Title: Xenopus laevis Nesprin-1 isoform X1 (syne1.L)

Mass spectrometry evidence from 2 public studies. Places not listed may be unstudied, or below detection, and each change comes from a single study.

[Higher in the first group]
dexamethasone (48 h) vs not induced [Xenopus laevis A6-MCI kidney epithelial cells (inducible Multicilin)]: 1.6x (n=3)
dexamethasone (72 h) vs not induced [Xenopus laevis A6-MCI kidney epithelial cells (inducible Multicilin)]: 1.8x (n=3)
UV-C (2000 J/m2) treated vs untreated sperm chromatin, both in mock-depleted extract [chromatin-bound proteins from sperm chromatin incubated in Xenopus laevis egg extract]: 2.2x (n=4)